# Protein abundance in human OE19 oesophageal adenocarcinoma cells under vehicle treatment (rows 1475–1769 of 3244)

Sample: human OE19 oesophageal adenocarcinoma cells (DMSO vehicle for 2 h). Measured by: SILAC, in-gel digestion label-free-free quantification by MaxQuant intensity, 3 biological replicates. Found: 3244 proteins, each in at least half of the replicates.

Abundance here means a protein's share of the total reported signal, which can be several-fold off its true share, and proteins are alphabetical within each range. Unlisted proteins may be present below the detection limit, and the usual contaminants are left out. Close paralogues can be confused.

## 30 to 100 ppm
- ABAT 4-aminobutyrate aminotransferase, mitochondrial [P80404]
- ABCF2 ATP-binding cassette sub-family F member 2 [Q9UG63]
- ARFIP2 Arfaptin-2 [P53365]
- ARHGEF1 Rho guanine nucleotide exchange factor 1 [Q92888]
- ATP5MG ATP synthase F(0) complex subunit g, mitochondrial [O75964]
- BDH1 D-beta-hydroxybutyrate dehydrogenase, mitochondrial [Q02338]
- CA2 Carbonic anhydrase 2 [P00918]
- COPS3 COP9 signalosome complex subunit 3 [Q9UNS2]
- CRIP2 Cysteine-rich protein 2 [P52943]
- CST3 Cystatin-C [P01034]
- CTSZ Cathepsin Z [Q9UBR2]
- DAP3 Small ribosomal subunit protein mS29 [P51398]
- DRG2 Developmentally-regulated GTP-binding protein 2 [P55039]
- ENDOD1 Endonuclease domain-containing 1 protein [O94919]
- FAM3C Protein FAM3C [Q92520]
- FKBP1A Peptidyl-prolyl cis-trans isomerase FKBP1A [P62942]
- GLB1 Beta-galactosidase [P16278]
- GNA13 Guanine nucleotide-binding protein subunit alpha-13 [Q14344]
- ILK Scaffold protein ILK [Q13418]
- INF2 Inverted formin-2 [Q27J81]
- LRRC57 Leucine-rich repeat-containing protein 57 [Q8N9N7]
- LSR Lipolysis-stimulated lipoprotein receptor [Q86X29]
- MESD LRP chaperone MESD [Q14696]
- MRPS23 Small ribosomal subunit protein mS23 [Q9Y3D9]
- MRPS9 Small ribosomal subunit protein uS9m [P82933]
- NAA25 N-alpha-acetyltransferase 25, NatB auxiliary subunit [Q14CX7]
- NLRP2 NACHT, LRR and PYD domains-containing protein 2 [Q9NX02]
- NQO2 Ribosyldihydronicotinamide dehydrogenase [quinone] [P16083]
- NTMT1 N-terminal Xaa-Pro-Lys N-methyltransferase 1 [Q9BV86]
- NUTF2 Nuclear transport factor 2 [P61970]
- PITRM1 Presequence protease, mitochondrial [Q5JRX3]
- POMP Proteasome maturation protein [Q9Y244]
- PURA Transcriptional activator protein Pur-alpha [Q00577]
- QDPR Dihydropteridine reductase [P09417]
- RAB3D Ras-related protein Rab-3D [O95716]
- RIDA 2-iminobutanoate/2-iminopropanoate deaminase [P52758]
- SEC63 Translocation protein SEC63 homolog [Q9UGP8]
- SLC27A2 Long-chain fatty acid transport protein 2 [O14975]
- STMN1 Stathmin [P16949]
- TIAL1 Nucleolysin TIAR [Q01085]
- TIMM23/TIMM23B Mitochondrial import inner membrane translocase subunit Tim23 [O14925]
- TMEM109 Voltage-gated monoatomic cation channel TMEM109 [Q9BVC6]
- TSTD1 Thiosulfate:glutathione sulfurtransferase [Q8NFU3]
- YTHDF3 YTH domain-containing family protein 3 [Q7Z739]

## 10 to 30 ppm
- AACS Acetoacetyl-CoA synthetase [Q86V21]
- ABCF3 ATP-binding cassette sub-family F member 3 [Q9NUQ8]
- ABHD12 Lysophosphatidylserine lipase ABHD12 [Q8N2K0]
- ABI1 Abl interactor 1 [Q8IZP0]
- ACAD8 Isobutyryl-CoA dehydrogenase, mitochondrial [Q9UKU7]
- ACBD5 Acyl-CoA-binding domain-containing protein 5 [Q5T8D3]
- ACSL4 Long-chain-fatty-acid--CoA ligase 4 [O60488]
- AGBL1 Cytosolic carboxypeptidase 4 [Q96MI9]
- AGPAT5 1-acyl-sn-glycerol-3-phosphate acyltransferase epsilon [Q9NUQ2]
- AKR7A3 Aldo-keto reductase family 7 member A3 [O95154]
- ALDH16A1 Aldehyde dehydrogenase family 16 member A1 [Q8IZ83]
- ALDH1A3 Retinaldehyde dehydrogenase 3 [P47895]
- ALDH3B1 Aldehyde dehydrogenase family 3 member B1 [P43353]
- ALDH6A1 Methylmalonate-semialdehyde/malonate-semialdehyde dehydrogenase [acylating], mitochondrial [Q02252]
- ALG2 Alpha-1,3/1,6-mannosyltransferase ALG2 [Q9H553]
- AP2A2 AP-2 complex subunit alpha-2 [O94973]
- AP2S1 AP-2 complex subunit sigma [P53680]
- ARFGAP1 ADP-ribosylation factor GTPase-activating protein 1 [Q8N6T3]
- ARFGAP2 ADP-ribosylation factor GTPase-activating protein 2 [Q8N6H7]
- ARMT1 Damage-control phosphatase ARMT1 [Q9H993]
- ATAD3A ATPase family AAA domain-containing protein 3A [Q9NVI7]
- ATP2A3 Sarcoplasmic/endoplasmic reticulum calcium ATPase 3 [Q93084]
- ATP6V1H V-type proton ATPase subunit H [Q9UI12]
- ATXN10 Ataxin-10 [Q9UBB4]
- BPNT2 Golgi-resident adenosine 3',5'-bisphosphate 3'-phosphatase [Q9NX62]
- BSG Basigin [P35613]
- C11orf54 Ester hydrolase C11orf54 [Q9H0W9]
- CAPN5 Calpain-5 [O15484]
- CAPS Calcyphosin [Q13938]
- CARS2 Probable cysteine--tRNA ligase, mitochondrial [Q9HA77]
- CBX1 Chromobox protein homolog 1 [P83916]
- CCS Copper chaperone for superoxide dismutase [O14618]
- CDC42BPG Serine/threonine-protein kinase MRCK gamma [Q6DT37]
- CDK5 Cyclin-dependent kinase 5 [Q00535]
- CHID1 Chitinase domain-containing protein 1 [Q9BWS9]
- CHMP5 Charged multivesicular body protein 5 [Q9NZZ3]
- CHTOP Chromatin target of PRMT1 protein [Q9Y3Y2]
- CLINT1 Clathrin interactor 1 [Q14677]
- COG3 Conserved oligomeric Golgi complex subunit 3 [Q96JB2]
- COG4 Conserved oligomeric Golgi complex subunit 4 [Q9H9E3]
- COL1A2 Collagen alpha-2(I) chain [P08123]
- COPG2 Coatomer subunit gamma-2 [Q9UBF2]
- COPS7A COP9 signalosome complex subunit 7a [Q9UBW8]
- COPS8 COP9 signalosome complex subunit 8 [Q99627]
- COQ8A Atypical kinase COQ8A, mitochondrial [Q8NI60]
- CORO7 Coronin-7 [P57737]
- COX6C Cytochrome c oxidase subunit 6C [P09669]
- CRYL1 Lambda-crystallin homolog [Q9Y2S2]
- CSK Tyrosine-protein kinase CSK [P41240]
- CSTF3 Cleavage stimulation factor subunit 3 [Q12996]
- CTSA Lysosomal protective protein [P10619]
- DAG1 Dystroglycan 1 [Q14118]
- DDX19B/DDX19A ATP-dependent RNA helicase DDX19B [Q9UMR2]
- DDX42 ATP-dependent RNA helicase DDX42 [Q86XP3]
- DFFA DNA fragmentation factor subunit alpha [O00273]
- DHRS4 Dehydrogenase/reductase SDR family member 4 [Q9BTZ2]
- DNAJC10 DnaJ homolog subfamily C member 10 [Q8IXB1]
- DOCK7 Dedicator of cytokinesis protein 7 [Q96N67]
- DYNC1LI2 Cytoplasmic dynein 1 light intermediate chain 2 [O43237]
- DYNLRB1/DYNLRB2 Dynein light chain roadblock-type 1 [Q9NP97]
- ECM1 Extracellular matrix protein 1 [Q16610]
- EIF2B2 Translation initiation factor eIF2B subunit beta [P49770]
- EIF2B5 Translation initiation factor eIF2B subunit epsilon [Q13144]
- ELAC2 Zinc phosphodiesterase ELAC protein 2 [Q9BQ52]
- ELOVL1 Very long chain fatty acid elongase 1 [Q9BW60]
- EMC7 Endoplasmic reticulum membrane protein complex subunit 7 [Q9NPA0]
- ENO2 Gamma-enolase [P09104]
- EPHX2 Bifunctional epoxide hydrolase 2 [P34913]
- EPRS1 Bifunctional glutamate/proline--tRNA ligase [P07814]
- EPS15L1 Epidermal growth factor receptor substrate 15-like 1 [Q9UBC2]
- EPS8L1 Epidermal growth factor receptor kinase substrate 8-like protein 1 [Q8TE68]
- ERLIN1 Erlin-1 [O75477]
- FAM162A Protein FAM162A [Q96A26]
- FAM50A Protein FAM50A [Q14320]
- FBL rRNA 2'-O-methyltransferase fibrillarin [P22087]
- FBXO2 F-box only protein 2 [Q9UK22]
- FKBP8 Peptidyl-prolyl cis-trans isomerase FKBP8 [Q14318]
- FSIP2 Fibrous sheath-interacting protein 2 [Q5CZC0]
- FUNDC2 FUN14 domain-containing protein 2 [Q9BWH2]
- GBE1 1,4-alpha-glucan-branching enzyme [Q04446]
- GET4 Golgi to ER traffic protein 4 homolog [Q7L5D6]
- GGA1 ADP-ribosylation factor-binding protein GGA1 [Q9UJY5]
- GMPPB Mannose-1-phosphate guanylyltransferase catalytic subunit beta [Q9Y5P6]
- GNA11 Guanine nucleotide-binding protein subunit alpha-11 [P29992]
- GOLIM4 Golgi integral membrane protein 4 [O00461]
- GOSR1 Golgi SNAP receptor complex member 1 [O95249]
- GPD1L Glycerol-3-phosphate dehydrogenase 1-like protein [Q8N335]
- GPHN Gephyrin [Q9NQX3]
- GPX1 Glutathione peroxidase 1 [P07203]
- GPX4 Phospholipid hydroperoxide glutathione peroxidase GPX4 [P36969]
- GRPEL1 GrpE protein homolog 1, mitochondrial [Q9HAV7]
- GSTZ1 Maleylacetoacetate isomerase [O43708]
- GTF2F2 General transcription factor IIF subunit 2 [P13984]
- HMGCS2 Hydroxymethylglutaryl-CoA synthase, mitochondrial [P54868]
- HMOX1 Heme oxygenase 1 [P09601]
- HNRNPH2 Heterogeneous nuclear ribonucleoprotein H2 [P55795]
- HSD11B2 11-beta-hydroxysteroid dehydrogenase type 2 [P80365]
- IARS2 Isoleucine--tRNA ligase, mitochondrial [Q9NSE4]
- IGFBP2 Insulin-like growth factor-binding protein 2 [P18065]
- IPO4 Importin-4 [Q8TEX9]
- IRF2BP2 Interferon regulatory factor 2-binding protein 2 [Q7Z5L9]
- ISG15 Ubiquitin-like protein ISG15 [P05161]
- ISG20 Interferon-stimulated gene 20 kDa protein [Q96AZ6]
- ITGB1 Integrin beta-1 [P05556]
- JPT1 Jupiter microtubule associated homolog 1 [Q9UK76]
- KLC1 Kinesin light chain 1 [Q07866]
- LMO7 LIM domain only protein 7 [Q8WWI1]
- LPCAT3 Lysophospholipid acyltransferase 5 [Q6P1A2]
- LRPPRC Leucine-rich PPR motif-containing protein, mitochondrial [P42704]
- LSM14A Protein LSM14 homolog A [Q8ND56]
- LSM2 U6 snRNA-associated Sm-like protein LSm2 [Q9Y333]
- LSM3 U6 snRNA-associated Sm-like protein LSm3 [P62310]
- LSM4 U6 snRNA-associated Sm-like protein LSm4 [Q9Y4Z0]
- LSM8 U6 snRNA-associated Sm-like protein LSm8 [O95777]
- LUC7L3 Luc7-like protein 3 [O95232]
- LYN Tyrosine-protein kinase Lyn [P07948]
- MAGEA9 Melanoma-associated antigen 9 [P43362]
- MAGOHB Protein mago nashi homolog 2 [Q96A72]
- MAP2K4 Dual specificity mitogen-activated protein kinase kinase 4 [P45985]
- METAP1 Methionine aminopeptidase 1 [P53582]
- MIX23 Protein MIX23 [Q4VC31]
- MOB1A/MOB1B MOB kinase activator 1A [Q9H8S9]
- MRE11 Double-strand break repair protein MRE11 [P49959]
- MRPL4 Large ribosomal subunit protein uL4m [Q9BYD3]
- MRPL41 Large ribosomal subunit protein mL41 [Q8IXM3]
- MRPL46 Large ribosomal subunit protein mL46 [Q9H2W6]
- MRPL47 Large ribosomal subunit protein uL29m [Q9HD33]
- MRPS34 Small ribosomal subunit protein mS34 [P82930]
- MRPS35 Small ribosomal subunit protein mS35 [P82673]
- MRPS7 Small ribosomal subunit protein uS7m [Q9Y2R9]
- MTA2 Metastasis-associated protein MTA2 [O94776]
- MTCH1 Mitochondrial carrier homolog 1 [Q9NZJ7]
- MTHFD1L Monofunctional C1-tetrahydrofolate synthase, mitochondrial [Q6UB35]
- MTHFD2 Bifunctional methylenetetrahydrofolate dehydrogenase/cyclohydrolase, mitochondrial [P13995]
- MTX1 Metaxin-1 [Q13505]
- MYO1D Unconventional myosin-Id [O94832]
- NDUFA4 Cytochrome c oxidase subunit NDUFA4 [O00483]
- NDUFA5 NADH dehydrogenase [ubiquinone] 1 alpha subcomplex subunit 5 [Q16718]
- NEDD8/MDP1 Ubiquitin-like protein NEDD8 [Q15843]
- NIF3L1 NIF3-like protein 1 [Q9GZT8]
- NIPSNAP1 Protein NipSnap homolog 1 [Q9BPW8]
- NPLOC4 Nuclear protein localization protein 4 homolog [Q8TAT6]
- NRAS/HRAS GTPase NRas [P01111]
- NRBP1 Nuclear receptor-binding protein [Q9UHY1]
- OARD1 ADP-ribose glycohydrolase OARD1 [Q9Y530]
- OSGEP tRNA N6-adenosine threonylcarbamoyltransferase [Q9NPF4]
- PCYT1A Choline-phosphate cytidylyltransferase A [P49585]
- PDE12 2',5'-phosphodiesterase 12 [Q6L8Q7]
- PEA15 Astrocytic phosphoprotein PEA-15 [Q15121]
- PFDN1 Prefoldin subunit 1 [O60925]
- PFKM ATP-dependent 6-phosphofructokinase, muscle type [P08237]
- PGM3 Phosphoacetylglucosamine mutase [O95394]
- PHF5A PHD finger-like domain-containing protein 5A [Q7RTV0]
- PIGK GPI-anchor transamidase [Q92643]
- PIGS GPI-anchor transamidase component PIGS [Q96S52]
- PNPO Pyridoxine-5'-phosphate oxidase [Q9NVS9]
- POFUT1 GDP-fucose protein O-fucosyltransferase 1 [Q9H488]
- POLD2 DNA polymerase delta subunit 2 [P49005]
- POLDIP2 Polymerase delta-interacting protein 2 [Q9Y2S7]
- POTEE/POTEF/POTEI/… POTE ankyrin domain family member E [Q6S8J3]
- PPIC Peptidyl-prolyl cis-trans isomerase C [P45877]
- PPP1CC Serine/threonine-protein phosphatase PP1-gamma catalytic subunit [P36873]
- PPP1R13L RelA-associated inhibitor [Q8WUF5]
- PPP4C Serine/threonine-protein phosphatase 4 catalytic subunit [P60510]
- PPP6C Serine/threonine-protein phosphatase 6 catalytic subunit [O00743]
- PRKAG1 5'-AMP-activated protein kinase subunit gamma-1 [P54619]
- PRKCA Protein kinase C alpha type [P17252]
- PRPF4 U4/U6 small nuclear ribonucleoprotein Prp4 [O43172]
- PRPF6 Pre-mRNA-processing factor 6 [O94906]
- PTGES Prostaglandin E synthase [O14684]
- PTMA Prothymosin alpha [P06454]
- PTRH2 Peptidyl-tRNA hydrolase 2, mitochondrial [Q9Y3E5]
- PTRHD1 Putative peptidyl-tRNA hydrolase PTRHD1 [Q6GMV3]
- PTTG2/PTTG1 Securin-2 [Q9NZH5]
- RAB27B Ras-related protein Rab-27B [O00194]
- RAE1 mRNA export factor RAE1 [P78406]
- RALGAPA1 Ral GTPase-activating protein subunit alpha-1 [Q6GYQ0]
- RAP2B Ras-related protein Rap-2b [P61225]
- RBM12 RNA-binding protein 12 [Q9NTZ6]
- RBM17 Splicing factor 45 [Q96I25]
- RBM47 RNA-binding protein 47 [A0AV96]
- RCN1 Reticulocalbin-1 [Q15293]
- RCN2 Reticulocalbin-2 [Q14257]
- RDH14 Retinol dehydrogenase 14 [Q9HBH5]
- RETSAT All-trans-retinol 13,14-reductase [Q6NUM9]
- RFC5 Replication factor C subunit 5 [P40937]
- RFT1 Man(5)GlcNAc(2)-PP-dolichol translocation protein RFT1 [Q96AA3]
- RHOG Rho-related GTP-binding protein RhoG [P84095]
- RPAP3 RNA polymerase II-associated protein 3 [Q9H6T3]
- RPL36AL/RPL36A Ribosomal protein eL42-like [Q969Q0]
- RPS6KA3 Ribosomal protein S6 kinase alpha-3 [P51812]
- RRM1 Ribonucleoside-diphosphate reductase large subunit [P23921]
- RTCA RNA 3'-terminal phosphate cyclase [O00442]
- RTKN Rhotekin [Q9BST9]
- RTN3 Reticulon-3 [O95197]
- SCCPDH Saccharopine dehydrogenase-like oxidoreductase [Q8NBX0]
- SF3B4 Splicing factor 3B subunit 4 [Q15427]
- SFXN3 Sideroflexin-3 [Q9BWM7]
- SGTA Small glutamine-rich tetratricopeptide repeat-containing protein alpha [O43765]
- SH2D4A SH2 domain-containing protein 4A [Q9H788]
- SH3GL1 Endophilin-A2 [Q99961]
- SLC12A2 Solute carrier family 12 member 2 [P55011]
- SLC2A1 Solute carrier family 2, facilitated glucose transporter member 1 [P11166]
- SLC7A1 High affinity cationic amino acid transporter 1 [P30825]
- SNAP23 Synaptosomal-associated protein 23 [O00161]
- SNAP29 Synaptosomal-associated protein 29 [O95721]
- SNRPG/SNRPGP15 Small nuclear ribonucleoprotein G [P62308]
- SNTB1 Beta-1-syntrophin [Q13884]
- SPTBN1 Spectrin beta chain, non-erythrocytic 1 [Q01082]
- SRPRA Signal recognition particle receptor subunit alpha [P08240]
- SRSF5 Serine/arginine-rich splicing factor 5 [Q13243]
- ST14 Suppressor of tumorigenicity 14 protein [Q9Y5Y6]
- STUB1 E3 ubiquitin-protein ligase CHIP [Q9UNE7]
- STX12 Syntaxin-12 [Q86Y82]
- STX3 Syntaxin-3 [Q13277]
- SYK Tyrosine-protein kinase SYK [P43405]
- TACSTD2 Tumor-associated calcium signal transducer 2 [P09758]
- TAGLN Transgelin [Q01995]
- TIGAR Fructose-2,6-bisphosphatase TIGAR [Q9NQ88]
- TIMM13 Mitochondrial import inner membrane translocase subunit Tim13 [Q9Y5L4]
- TMC4 Voltage-gated chloride channel TMC4 [Q7Z404]
- TMCO1 Calcium load-activated calcium channel [Q9UM00]
- TMEM126A Transmembrane protein 126A [Q9H061]
- TMEM205 Transmembrane protein 205 [Q6UW68]
- TP53I11 Tumor protein p53-inducible protein 11 [O14683]
- TP53RK EKC/KEOPS complex subunit TP53RK [Q96S44]
- TRIP12 E3 ubiquitin-protein ligase TRIP12 [Q14669]
- TRMT10C tRNA methyltransferase 10 homolog C [Q7L0Y3]
- TTC19 Tetratricopeptide repeat protein 19, mitochondrial [Q6DKK2]
- TUBGCP2 Gamma-tubulin complex component 2 [Q9BSJ2]
- UBAC2 Ubiquitin-associated domain-containing protein 2 [Q8NBM4]
- UBAP2L Ubiquitin-associated protein 2-like [Q14157]
- UBE3A Ubiquitin-protein ligase E3A [Q05086]
- UBL4A Ubiquitin-like protein 4A [P11441]
- UBXN1 UBX domain-containing protein 1 [Q04323]
- UQCRQ Cytochrome b-c1 complex subunit 8 [O14949]
- USP10 Ubiquitin carboxyl-terminal hydrolase 10 [Q14694]
- USP39 Ubiquitin carboxyl-terminal hydrolase 39 [Q53GS9]
- VAMP8 Vesicle-associated membrane protein 8 [Q9BV40]
- VAV2 Guanine nucleotide exchange factor VAV2 [P52735]
- VPS26B Vacuolar protein sorting-associated protein 26B [Q4G0F5]
- VPS28 Vacuolar protein sorting-associated protein 28 homolog [Q9UK41]
- VPS4B Vacuolar protein sorting-associated protein 4B [O75351]
- VSIG2 V-set and immunoglobulin domain-containing protein 2 [Q96IQ7]
- XPOT Exportin-T [O43592]
- YBX3 Y-box-binding protein 3 [P16989]
- YIPF3 Protein YIPF3 [Q9GZM5]
- ZGPAT Zinc finger CCCH-type with G patch domain-containing protein [Q8N5A5]
- ZNF622 Cytoplasmic 60S subunit biogenesis factor ZNF622 [Q969S3]
- ZPR1 Zinc finger protein ZPR1 [O75312]
- ZW10 Centromere/kinetochore protein zw10 homolog [O43264]